# CELE_F09F7.6 – Ferritin, Caenorhabditis elegans [Q19276]

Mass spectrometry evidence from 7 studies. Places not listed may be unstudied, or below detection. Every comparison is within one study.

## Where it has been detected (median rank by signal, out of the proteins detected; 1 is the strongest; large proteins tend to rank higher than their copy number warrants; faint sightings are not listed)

- dauer larva	no. 1600 of 3100 (1 study)
- young adult	no. 3100 of 4900 (1 study)

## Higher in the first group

- whole L1 larvae of Caenorhabditis elegans (wild type N2) | UV-B (60 mJ/cm2, 6 h) vs mock treatment | 2.5x (n=5)
- whole L1 larvae of Caenorhabditis elegans lin-52(n771) mutants | UV-B (60 mJ/cm2, 6 h) vs mock treatment | 2.5x (n=5)
- soluble fraction of lysate from non-synchronized hsp-17 deletion Caenorhabditis elegans heated at 37 °C | added Hsp17 vs no added chaperone | 1.5x (n=4)
- whole adult C. elegans worms | day 5 vs day 1 of adulthood, wild type | 2.2x (n=4)
- whole adult C. elegans worms | daf-2(e1370) vs wild type, both at day 15 of adulthood | 4.6x (n=4)
- whole adult Caenorhabditis elegans worms fed E. coli HT115 | adult day 12 vs adult day 2, both control RNAi | 1.9x (n=5)

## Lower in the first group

- whole daf-2(e1370) mutant Caenorhabditis elegans larvae | L3 larvae (exiting dauer) vs dauer larvae | quantified only in dauer (n=3)

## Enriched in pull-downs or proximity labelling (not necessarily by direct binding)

- anti-GFP pull-downs from embryo extracts of C. elegans expressing SNA-2::GFP and auxin-degron-tagged SNA-3 | SNA-2::GFP pull-down vs control beads, 5-Ph-IAA-AM-treated embryos | 2.3x (n=3)